tpiA (Triosephosphate isomerase), Vibrio parahaemolyticus [NZ_MQUE01000014.1_prot_WP_029853148.1_42]

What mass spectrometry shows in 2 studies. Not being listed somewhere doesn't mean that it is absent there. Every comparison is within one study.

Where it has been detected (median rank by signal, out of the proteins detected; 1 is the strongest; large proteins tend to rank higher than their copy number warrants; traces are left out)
* biofilm; #82 of 1600 (1 study)
* cultured cells; #230 of 2200 (1 study)

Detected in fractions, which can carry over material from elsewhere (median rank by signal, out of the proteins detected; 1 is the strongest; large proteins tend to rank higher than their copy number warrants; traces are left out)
* cultured cells, culture medium; #180 of 790 (1 study)